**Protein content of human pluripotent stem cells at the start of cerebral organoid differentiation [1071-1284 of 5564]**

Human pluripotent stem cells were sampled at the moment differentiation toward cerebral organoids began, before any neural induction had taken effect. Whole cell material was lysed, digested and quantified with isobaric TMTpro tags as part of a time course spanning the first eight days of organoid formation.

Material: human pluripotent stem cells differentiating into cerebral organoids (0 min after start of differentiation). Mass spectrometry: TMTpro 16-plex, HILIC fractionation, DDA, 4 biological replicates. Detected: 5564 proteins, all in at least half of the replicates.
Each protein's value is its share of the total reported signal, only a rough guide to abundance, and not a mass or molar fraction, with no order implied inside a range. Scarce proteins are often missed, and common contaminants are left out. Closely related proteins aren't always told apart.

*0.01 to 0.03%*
• ABCF2, ATP-binding cassette sub-family F member 2
• ACADVL, Very long-chain specific acyl-CoA dehydrogenase, mitochondrial
• ACTR1A, Alpha-centractin
• ACTR3, Actin related protein 3
• ADD1, Alpha-adducin
• ADNP, Activity-dependent neuroprotector homeobox protein
• ALDH3A2, Aldehyde dehydrogenase family 3 member A2
• ALDH4A1, Delta-1-pyrroline-5-carboxylate dehydrogenase, mitochondrial
• ANKFY1, Rabankyrin-5
• APP, Amyloid-beta precursor protein
• ARFIP1, Arfaptin-1
• ARHGAP1, Rho GTPase-activating protein 1
• ARHGDIA, Rho GDP-dissociation inhibitor 1
• ATP2B1, Plasma membrane calcium-transporting ATPase 1
• ATRX, Transcriptional regulator ATRX
• B4DLN1, Mitochondrial dicarboxylate carrier
• BMS1, Ribosome biogenesis protein BMS1 homolog
• BRD4, Bromodomain-containing protein 4
• BRIX1, Ribosome biogenesis protein BRX1 homolog
• BTF3, Transcription factor BTF3
• CAPNS1, Calpain small subunit 1
• CBX1, Chromobox protein homolog 1
• CCDC124, Coiled-coil domain-containing protein 124
• CDC73, Parafibromin
• CDV3, Protein CDV3 homolog
• CENPF, Centromere protein F
• CHCHD3, MICOS complex subunit MIC19
• CHD7, Chromodomain-helicase-DNA-binding protein 7
• CHMP4B, Charged multivesicular body protein 4b
• CLPX, ATP-dependent clpX-like chaperone, mitochondrial
• CLTA, Clathrin light chain A
• CLUH, Clustered mitochondria protein homolog
• CNOT3, CCR4-NOT transcription complex subunit 3
• CNP, 2',3'-cyclic-nucleotide 3'-phosphodiesterase
• COX4I1, Cytochrome c oxidase subunit 4 isoform 1, mitochondrial
• COX5B, Cytochrome c oxidase subunit 5B, mitochondrial
• CPSF2, Cleavage and polyadenylation specificity factor subunit 2
• CPT2, Carnitine O-palmitoyltransferase 2, mitochondrial
• CRNKL1, Crooked neck-like protein 1
• CSTB, Cystatin-B
• CYFIP1, Cytoplasmic FMR1-interacting protein 1
• CYP2S1, Cytochrome P450 2S1
• CYRIB, CYFIP-related Rac1 interactor B
• DAP3, Small ribosomal subunit protein mS29
• DDX47, Probable ATP-dependent RNA helicase DDX47
• DHFR, Dihydrofolate reductase
• DLGAP5, Disks large-associated protein 5
• DNAJB11, DnaJ homolog subfamily B member 11
• DNAJC2, DnaJ homolog subfamily C member 2
• DNMT3A, DNA (cytosine-5)-methyltransferase 3A
• DSG2, Desmoglein-2
• DSTN, Destrin
• EBNA1BP2, Probable rRNA-processing protein EBP2
• EDC4, Enhancer of mRNA-decapping protein 4
• EDF1, Endothelial differentiation-related factor 1
• EHD1, EH domain-containing protein 1
• EIF3F, Eukaryotic translation initiation factor 3 subunit F
• EIF3J, Eukaryotic translation initiation factor 3 subunit J
• ELAC2, Zinc phosphodiesterase ELAC protein 2
• EPPK1, Epiplakin
• FADS2, Acyl-CoA 6-desaturase
• FAHD2A, Oxaloacetate tautomerase FAHD2A, mitochondrial
• FAM98A, Protein FAM98A
• FDPS, Farnesyl pyrophosphate synthase
• FKBP5, Peptidyl-prolyl cis-trans isomerase FKBP5
• FNBP1L, Formin-binding protein 1-like
• FUBP3, Far upstream element-binding protein 3
• GEMIN5, Gem-associated protein 5
• GGCT, Gamma-glutamylcyclotransferase
• GIGYF2, GRB10-interacting GYF protein 2
• GLOD4, Glyoxalase domain-containing protein 4
• GRB2, Growth factor receptor-bound protein 2
• GRPEL1, GrpE protein homolog 1, mitochondrial
• GSPT2, Eukaryotic peptide chain release factor GTP-binding subunit ERF3B
• GSS, Glutathione synthetase
• GSTO1, Glutathione S-transferase omega-1
• GTF2F2, General transcription factor IIF subunit 2
• H1-3, Histone H1.3
• HADH, Hydroxyacyl-coenzyme A dehydrogenase, mitochondrial
• HDGFL2, Hepatoma-derived growth factor-related protein 2
• HIBCH, 3-hydroxyisobutyryl-CoA hydrolase, mitochondrial
• HSPB1, Heat shock protein beta-1
• IK, Protein Red
• IQGAP2, Ras GTPase-activating-like protein IQGAP2
• ITSN1, Intersectin-1
• KIF5C, Kinesin heavy chain isoform 5C
• LAMB1, Laminin subunit beta-1
• LLGL1, Lethal(2) giant larvae protein homolog 1
• LMAN2, Vesicular integral-membrane protein VIP36
• LSM14B, Protein LSM14 homolog B
• LUC7L2, Putative RNA-binding protein Luc7-like 2
• MAD1L1, Mitotic spindle assembly checkpoint protein MAD1
• MAN2A1, Alpha-mannosidase 2
• MAN2B1, Lysosomal alpha-mannosidase
• MBP, Myelin basic protein
• MCCC2, Methylcrotonoyl-CoA carboxylase beta chain, mitochondrial
• MESD, LRP chaperone MESD
• MICAL1, [F-actin]-monooxygenase MICAL1
• MLEC, Malectin
• MMS19, MMS19 nucleotide excision repair protein homolog
• MMUT, Methylmalonyl-CoA mutase, mitochondrial
• MPHOSPH10, U3 small nucleolar ribonucleoprotein protein MPP10
• MRPL15, Large ribosomal subunit protein uL15m
• MRPS22, Small ribosomal subunit protein mS22
• MYEF2, Myelin expression factor 2
• MYH14, Myosin-14
• MYO1C, Unconventional myosin-Ic
• NDC80, Kinetochore protein NDC80 homolog
• NDUFA4, Cytochrome c oxidase subunit NDUFA4
• NIPBL, Nipped-B-like protein
• NOL11, Nucleolar protein 11
• NOP14, Nucleolar protein 14
• NUDT5, ADP-sugar pyrophosphatase
• NUP153, Nuclear pore complex protein Nup153
• NUP160, Nuclear pore complex protein Nup160
• NUP50, Nuclear pore complex protein Nup50
• P4HA1, Prolyl 4-hydroxylase subunit alpha-1
• PABPN1/BCL2L2, Polyadenylate-binding protein 2
• PAK2, Serine/threonine-protein kinase PAK 2
• PAPOLA, Poly(A) polymerase alpha
• PAWR, PRKC apoptosis WT1 regulator protein
• PCNP, PEST proteolytic signal-containing nuclear protein
• PDHB, Pyruvate dehydrogenase E1 component subunit beta, mitochondrial
• PES1, Pescadillo homolog
• PFDN6, Prefoldin subunit 6
• PGM2, Phosphopentomutase
• PGRMC1, Membrane-associated progesterone receptor component 1
• PLAA, Phospholipase A-2-activating protein
• PLD3, 5'-3' exonuclease PLD3
• PLIN2, Perilipin-2
• PMM2, Phosphomannomutase 2
• PPAT, Amidophosphoribosyltransferase
• PPP4R2, Serine/threonine-protein phosphatase 4 regulatory subunit 2
• PPWD1, Peptidylprolyl isomerase domain and WD repeat-containing protein 1
• PRPF4, U4/U6 small nuclear ribonucleoprotein Prp4
• PRPS1, Ribose-phosphate pyrophosphokinase 1
• PRPSAP2, Phosphoribosyl pyrophosphate synthase-associated protein 2
• PSMA2, Proteasome subunit alpha type-2
• PSMB1, Proteasome subunit beta type-1
• PSMB2, Proteasome subunit beta type-2
• PSMD8, 26S proteasome non-ATPase regulatory subunit 8
• PSME3, Proteasome activator complex subunit 3
• PTPA, Serine/threonine-protein phosphatase 2A activator
• PTPN1, Tyrosine-protein phosphatase non-receptor type 1
• PTPN23, Tyrosine-protein phosphatase non-receptor type 23
• RAB3GAP1, Rab3 GTPase-activating protein catalytic subunit
• RALA, Ras-related protein Ral-A
• RBBP7, Histone-binding protein RBBP7
• RBM10, RNA-binding protein 10
• RBM17, Splicing factor 45
• RHEB, GTP-binding protein Rheb
• RPL10/RPL10L, Large ribosomal subunit protein uL16
• RPS15, Small ribosomal subunit protein uS19
• RPS20, Small ribosomal subunit protein uS10
• RRM2, Ribonucleoside-diphosphate reductase subunit M2
• RSF1, Remodeling and spacing factor 1
• RTF1, RNA polymerase-associated protein RTF1 homolog
• SAMHD1, Deoxynucleoside triphosphate triphosphohydrolase SAMHD1
• SAMM50, Sorting and assembly machinery component 50 homolog
• SAR1A, Small COPII coat GTPase SAR1A
• SARS2, Serine--tRNA ligase, mitochondrial
• SCARB2, Lysosome membrane protein 2
• SDHB, Succinate dehydrogenase [ubiquinone] iron-sulfur subunit, mitochondrial
• SEPHS1, Selenide, water dikinase 1
• SH3GL1, Endophilin-A2
• SKIC3, Superkiller complex protein 3
• SKIC8, Superkiller complex protein 8
• SLC25A24, Mitochondrial adenyl nucleotide antiporter SLC25A24
• SLIRP, SRA stem-loop-interacting RNA-binding protein, mitochondrial
• SNRPA1, U2 small nuclear ribonucleoprotein A'
• SORD, Sorbitol dehydrogenase
• SPCS3, Signal peptidase complex subunit 3
• SRSF9, Serine/arginine-rich splicing factor 9
• SSR1, Translocon-associated protein subunit alpha
• STAG2, Cohesin subunit SA-2
• STT3B, Dolichyl-diphosphooligosaccharide--protein glycosyltransferase subunit STT3B
• TACC3, Transforming acidic coiled-coil-containing protein 3
• TBCB, Tubulin-folding cofactor B
• TBL3, Transducin beta-like protein 3
• TBRG4, FAST kinase domain-containing protein 4
• TFAM, Transcription factor A, mitochondrial
• TFG, Protein TFG
• THOP1, Thimet oligopeptidase
• TM9SF3, Transmembrane 9 superfamily member 3
• TMA16, Translation machinery-associated protein 16
• TMEM214, Transmembrane protein 214
• TMX1, Thioredoxin-related transmembrane protein 1
• TNKS1BP1, 182 kDa tankyrase-1-binding protein
• TPD52L2, Tumor protein D54
• TRIM2, Tripartite motif-containing protein 2
• TRMT10C, tRNA methyltransferase 10 homolog C
• TWF2, Twinfilin-2
• TXLNA, Alpha-taxilin
• TXN, Thioredoxin
• TXNDC17, Thioredoxin domain-containing protein 17
• UBA3, NEDD8-activating enzyme E1 catalytic subunit
• UBE2I, SUMO-conjugating enzyme UBC9
• UBE2L3/UBE2L5, Ubiquitin-conjugating enzyme E2 L3
• UBE2O, (E3-independent) E2 ubiquitin-conjugating enzyme
• UBFD1, Ubiquitin domain-containing protein UBFD1
• UCHL1, Ubiquitin carboxyl-terminal hydrolase isozyme L1
• UCHL5, Ubiquitin carboxyl-terminal hydrolase isozyme L5
• UQCRFS1/UQCRFS1P1, Cytochrome b-c1 complex subunit Rieske, mitochondrial
• USP39, Ubiquitin carboxyl-terminal hydrolase 39
• UTP18, U3 small nucleolar RNA-associated protein 18 homolog
• UTP6, U3 small nucleolar RNA-associated protein 6 homolog
• VAT1, Synaptic vesicle membrane protein VAT-1 homolog
• VPS26A, Vacuolar protein sorting-associated protein 26A
• WDR12, Ribosome biogenesis protein WDR12
• WDR75, WD repeat-containing protein 75
• XPOT, Exportin-T
• ZMPSTE24, CAAX prenyl protease 1 homolog
• ZNF207, BUB3-interacting and GLEBS motif-containing protein ZNF207
• ZW10, Centromere/kinetochore protein zw10 homolog